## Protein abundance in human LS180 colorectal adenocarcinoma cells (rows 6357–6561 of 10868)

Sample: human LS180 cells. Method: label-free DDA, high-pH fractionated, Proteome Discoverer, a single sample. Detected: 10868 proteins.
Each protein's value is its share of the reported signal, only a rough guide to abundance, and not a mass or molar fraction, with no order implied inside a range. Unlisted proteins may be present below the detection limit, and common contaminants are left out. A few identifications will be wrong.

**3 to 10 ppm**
- AAMDC Mth938 domain-containing protein [Q9H7C9]
- ACD Adrenocortical dysplasia protein homolog [Q96AP0]
- ACTR6 Actin-related protein 6 [Q9GZN1]
- ACVR1 Activin receptor type-1 [Q04771]
- ADCY9 Adenylate cyclase type 9 [O60503]
- ADNP2 Activity-dependent neuroprotector homeobox protein 2 [Q6IQ32]
- AGTPBP1 Cytosolic carboxypeptidase 1 [Q9UPW5]
- AIF1L Allograft inflammatory factor 1-like [Q9BQI0]
- AIRIM AFG2-interacting ribosome maturation factor [Q9NX04]
- ANKRD40 Ankyrin repeat domain-containing protein 40 [Q6AI12]
- AP5B1 AP-5 complex subunit beta-1 [Q2VPB7]
- ARK2N Protein ARK2N [Q96B23]
- ARL14EP ARL14 effector protein [Q8N8R7]
- ASB6 Ankyrin repeat and SOCS box protein 6 [Q9NWX5]
- ATF1 Cyclic AMP-dependent transcription factor ATF-1 [P18846]
- ATG13 Autophagy-related protein 13 [O75143]
- ATXN7L3B Ataxin-7-like protein 3B [Q96GX2]
- B3GALNT2 UDP-GalNAc:beta-1,3-N-acetylgalactosaminyltransferase 2 [Q8NCR0]
- B4GAT1 Beta-1,4-glucuronyltransferase 1 [O43505]
- BCL2L1 Bcl-2-like protein 1 [Q07817]
- BCL9L B-cell CLL/lymphoma 9-like protein [Q86UU0]
- BLOC1S2 Biogenesis of lysosome-related organelles complex 1 subunit 2 [Q6QNY1]
- BRIP1 Fanconi anemia group J protein [Q9BX63]
- BSCL2 Seipin [Q96G97]
- C12orf57 Protein C10 [Q99622]
- C1GALT1 Glycoprotein-N-acetylgalactosamine 3-beta-galactosyltransferase 1 [Q9NS00]
- C1GALT1C1 C1GALT1-specific chaperone 1 [Q96EU7]
- CA13 Carbonic anhydrase 13 [Q8N1Q1]
- CAMKMT Calmodulin-lysine N-methyltransferase [Q7Z624]
- CDC42SE2 CDC42 small effector protein 2 [Q9NRR3]
- CDC6 Cell division control protein 6 homolog [Q99741]
- CDC7 Cell division cycle 7-related protein kinase [O00311]
- CDR2L Cerebellar degeneration-related protein 2-like [Q86X02]
- CEP290 Centrosomal protein of 290 kDa [O15078]
- CFAP36 Cilia- and flagella-associated protein 36 [Q96G28]
- CHM Rab proteins geranylgeranyltransferase component A 1 [P24386]
- CHPT1 Cholinephosphotransferase 1 [Q8WUD6]
- CLGN Calmegin [O14967]
- COX18 Cytochrome c oxidase assembly protein COX18, mitochondrial [Q8N8Q8]
- CPQ Carboxypeptidase Q [Q9Y646]
- CROT Peroxisomal carnitine O-octanoyltransferase [Q9UKG9]
- CSTF2T Cleavage stimulation factor subunit 2 tau variant [Q9H0L4]
- CT45A10 Cancer/testis antigen family 45 member A10 [P0DMU9]
- CTNNAL1 Alpha-catulin [Q9UBT7]
- CWF19L2 CWF19-like protein 2 [Q2TBE0]
- DDX59 Probable ATP-dependent RNA helicase DDX59 [Q5T1V6]
- DENND3 DENN domain-containing protein 3 [A2RUS2]
- DLC1 Rho GTPase-activating protein 7 [Q96QB1]
- DNAAF2 Protein kintoun [Q9NVR5]
- DPYSL5 Dihydropyrimidinase-related protein 5 [Q9BPU6]
- EMC6 ER membrane protein complex subunit 6 [Q9BV81]
- EPB41L3 Band 4.1-like protein 3 [Q9Y2J2]
- ERCC1 DNA excision repair protein ERCC-1 [P07992]
- ERN1 Serine/threonine-protein kinase/endoribonuclease IRE1 [O75460]
- ESCO2 N-acetyltransferase ESCO2 [Q56NI9]
- FAAP100 Fanconi anemia core complex-associated protein 100 [Q0VG06]
- FAM193A Protein FAM193A [P78312]
- FAM83D Protein FAM83D [Q9H4H8]
- FBXL12 F-box/LRR-repeat protein 12 [Q9NXK8]
- FBXO46 F-box only protein 46 [Q6PJ61]
- FHIP2B FHF complex subunit HOOK-interacting protein 2B [Q86V87]
- FKBP7 Peptidyl-prolyl cis-trans isomerase FKBP7 [Q9Y680]
- FOXRED2 FAD-dependent oxidoreductase domain-containing protein 2 [Q8IWF2]
- FUT3 3-galactosyl-N-acetylglucosaminide 4-alpha-L-fucosyltransferase FUT3 [P21217]
- GATAD1 GATA zinc finger domain-containing protein 1 [Q8WUU5]
- GEN1 Flap endonuclease GEN homolog 1 [Q17RS7]
- GGACT Gamma-glutamylaminecyclotransferase [Q9BVM4]
- GMFG Glia maturation factor gamma [O60234]
- GNPTAB N-acetylglucosamine-1-phosphotransferase subunits alpha/beta [Q3T906]
- GOLT1B Vesicle transport protein GOT1B [Q9Y3E0]
- GPANK1 G patch domain and ankyrin repeat-containing protein 1 [O95872]
- GPAT3 Glycerol-3-phosphate acyltransferase 3 [Q53EU6]
- GPATCH11 G patch domain-containing protein 11 [Q8N954]
- GPN3 GPN-loop GTPase 3 [Q9UHW5]
- GPR107 Protein GPR107 [Q5VW38]
- GTPBP8 GTP-binding protein 8 [Q8N3Z3]
- HOXA1 Homeobox protein Hox-A1 [P49639]
- ING3 Inhibitor of growth protein 3 [Q9NXR8]
- IP6K1 Inositol hexakisphosphate kinase 1 [Q92551]
- IPO13 Importin-13 [O94829]
- ITPKB Inositol-trisphosphate 3-kinase B [P27987]
- ITPRIP Inositol 1,4,5-trisphosphate receptor-interacting protein [Q8IWB1]
- JMY Junction-mediating and -regulatory protein [Q8N9B5]
- KAT14 Cysteine-rich protein 2-binding protein [Q9H8E8]
- KLK6 Kallikrein-6 [Q92876]
- KRIT1 Krev interaction trapped protein 1 [O00522]
- LAMC2 Laminin subunit gamma-2 [Q13753]
- LYRM2 LYR motif-containing protein 2 [Q9NU23]
- LZTR1 Leucine-zipper-like transcriptional regulator 1 [Q8N653]
- MAD2L1BP MAD2L1-binding protein [Q15013]
- MAGED1 Melanoma-associated antigen D1 [Q9Y5V3]
- MALSU1 Mitochondrial assembly of ribosomal large subunit protein 1 [Q96EH3]
- MANEA Glycoprotein endo-alpha-1,2-mannosidase [Q5SRI9]
- MAPK7 Mitogen-activated protein kinase 7 [Q13164]
- MBP Myelin basic protein [P02686]
- MCM8 DNA helicase MCM8 [Q9UJA3]
- MGRN1 E3 ubiquitin-protein ligase MGRN1 [O60291]
- MIS12 Protein MIS12 homolog [Q9H081]
- MLF2 Myeloid leukemia factor 2 [Q15773]
- MLH1 DNA mismatch repair protein Mlh1 [P40692]
- MON1A Vacuolar fusion protein MON1 homolog A [Q86VX9]
- MRPL36 Large ribosomal subunit protein bL36m [Q9P0J6]
- MSI1 RNA-binding protein Musashi homolog 1 [O43347]
- MTARC1 Mitochondrial amidoxime-reducing component 1 [Q5VT66]
- MTFR1L Mitochondrial fission regulator 1-like [Q9H019]
- MTRR Methionine synthase reductase [Q9UBK8]
- MYBL2 Myb-related protein B [P10244]
- NACC2 Nucleus accumbens-associated protein 2 [Q96BF6]
- NAGPA N-acetylglucosamine-1-phosphodiester alpha-N-acetylglucosaminidase [Q9UK23]
- NAP1L5 Nucleosome assembly protein 1-like 5 [Q96NT1]
- NAT1 Arylamine N-acetyltransferase 1 [P18440]
- NCOA1 Nuclear receptor coactivator 1 [Q15788]
- NDUFAF6 NADH dehydrogenase (ubiquinone) complex I, assembly factor 6 [Q330K2]
- NEIL1 Endonuclease 8-like 1 [Q96FI4]
- NEK4 Serine/threonine-protein kinase Nek4 [P51957]
- NFYA Nuclear transcription factor Y subunit alpha [P23511]
- NUDT1 Oxidized purine nucleoside triphosphate hydrolase [P36639]
- OBI1 ORC ubiquitin ligase 1 [Q5W0B1]
- ONECUT3 One cut domain family member 3 [O60422]
- OSBPL6 Oxysterol-binding protein-related protein 6 [Q9BZF3]
- P3H4 Endoplasmic reticulum protein SC65 [Q92791]
- PGAP4 GPI-N-acetylgalactosamine transferase PGAP4 [Q9BRR3]
- PIAS2 E3 SUMO-protein ligase PIAS2 [O75928]
- PLA2G15 Lysosomal phospholipase A and acyltransferase [Q8NCC3]
- PLXNA2 Plexin-A2 [O75051]
- PNKD Probable thioesterase PNKD [Q8N490]
- POGK Pogo transposable element with KRAB domain [Q9P215]
- POLE3 DNA polymerase epsilon subunit 3 [Q9NRF9]
- POMGNT2 Protein O-linked-mannose beta-1,4-N-acetylglucosaminyltransferase 2 [Q8NAT1]
- POMP Proteasome maturation protein [Q9Y244]
- PRDM15 PR domain zinc finger protein 15 [P57071]
- PRKAR2B cAMP-dependent protein kinase type II-beta regulatory subunit [P31323]
- PRR5 Proline-rich protein 5 [P85299]
- PRSS8 Prostasin [Q16651]
- PTK2B Protein-tyrosine kinase 2-beta [Q14289]
- PTPN14 Tyrosine-protein phosphatase non-receptor type 14 [Q15678]
- R3HDM1 R3H domain-containing protein 1 [Q15032]
- RAB8B Ras-related protein Rab-8B [Q92930]
- RAC3 Ras-related C3 botulinum toxin substrate 3 [P60763]
- RASSF3 Ras association domain-containing protein 3 [Q86WH2]
- RASSF7 Ras association domain-containing protein 7 [Q02833]
- RBKS Ribokinase [Q9H477]
- RGS12 Regulator of G-protein signaling 12 [O14924]
- RIC8B Chaperone Ric-8B [Q9NVN3]
- RNF138 E3 ubiquitin-protein ligase RNF138 [Q8WVD3]
- RNF169 E3 ubiquitin-protein ligase RNF169 [Q8NCN4]
- RNF185 E3 ubiquitin-protein ligase RNF185 [Q96GF1]
- RNF187 E3 ubiquitin-protein ligase RNF187 [Q5TA31]
- RP9 Retinitis pigmentosa 9 protein [Q8TA86]
- RPP21 Ribonuclease P protein subunit p21 [Q9H633]
- RPP25 Ribonuclease P protein subunit p25 [Q9BUL9]
- SAV1 Protein salvador homolog 1 [Q9H4B6]
- SCML2 Sex comb on midleg-like protein 2 [Q9UQR0]
- SDCBP Syntenin-1 [O00560]
- SEPSECS O-phosphoseryl-tRNA(Sec) selenium transferase [Q9HD40]
- SIKE1 Suppressor of IKBKE 1 [Q9BRV8]
- SKIL Ski-like protein [P12757]
- SLC20A2 Sodium-dependent phosphate transporter 2 [Q08357]
- SLC25A32 Solute carrier family 25 member 32 [Q9H2D1]
- SLC30A5 Proton-coupled zinc antiporter SLC30A5 [Q8TAD4]
- SLFN5 Schlafen family member 5 [Q08AF3]
- SMPD2 Sphingomyelin phosphodiesterase 2 [O60906]
- SNX17 Sorting nexin-17 [Q15036]
- SPDL1 Protein Spindly [Q96EA4]
- SPTLC3 Serine palmitoyltransferase 3 [Q9NUV7]
- SRSF8 Serine/arginine-rich splicing factor 8 [Q9BRL6]
- ST14 Suppressor of tumorigenicity 14 protein [Q9Y5Y6]
- SYNE1 Nesprin-1 [Q8NF91]
- TADA1 Transcriptional adapter 1 [Q96BN2]
- TBC1D31 TBC1 domain family member 31 [Q96DN5]
- TBCK TBC domain-containing protein kinase-like protein [Q8TEA7]
- TEX30 Testis-expressed protein 30 [Q5JUR7]
- THAP11 THAP domain-containing protein 11 [Q96EK4]
- TICRR Treslin [Q7Z2Z1]
- TMBIM1 Protein lifeguard 3 [Q969X1]
- TMBIM6 Bax inhibitor 1 [P55061]
- TMEM177 Transmembrane protein 177 [Q53S58]
- TMEM223 Transmembrane protein 223 [A0PJW6]
- TNRC6C Trinucleotide repeat-containing gene 6C protein [Q9HCJ0]
- TNS1 Tensin-1 [Q9HBL0]
- TOR1B Torsin-1B [O14657]
- TPST2 Protein-tyrosine sulfotransferase 2 [O60704]
- TRAIP E3 ubiquitin-protein ligase TRAIP [Q9BWF2]
- TRERF1 Transcriptional-regulating factor 1 [Q96PN7]
- TRIM37 E3 ubiquitin-protein ligase TRIM37 [O94972]
- TRNAU1AP tRNA selenocysteine 1-associated protein 1 [Q9NX07]
- TRPC4AP Short transient receptor potential channel 4-associated protein [Q8TEL6]
- TRPT1 tRNA 2'-phosphotransferase 1 [Q86TN4]
- TTC21B Tetratricopeptide repeat protein 21B [Q7Z4L5]
- TTC39C Tetratricopeptide repeat protein 39C [Q8N584]
- TUBA1A Tubulin alpha-1A chain [Q71U36]
- TULP3 Tubby-related protein 3 [O75386]
- UBE2A Ubiquitin-conjugating enzyme E2 A [P49459]
- UBIAD1 UbiA prenyltransferase domain-containing protein 1 [Q9Y5Z9]
- UQCC6 Ubiquinol-cytochrome c reductase complex assembly factor 6 [Q69YU5]
- WASF1 Actin-binding protein WASF1 [Q92558]
- WASHC2C WASH complex subunit 2C [Q9Y4E1]
- ZC3H12A Endoribonuclease ZC3H12A [Q5D1E8]
- ZNF507 Zinc finger protein 507 [Q8TCN5]
- ZNF593 Zinc finger protein 593 [O00488]
- ZNF691 Zinc finger protein 691 [Q5VV52]
- ZNF92 Zinc finger protein 92 [Q03936]
- ZNHIT2 Zinc finger HIT domain-containing protein 2 [Q9UHR6]
- ZSWIM9 Uncharacterized protein ZSWIM9 [Q86XI8]
- ZZZ3 ZZ-type zinc finger-containing protein 3 [Q8IYH5]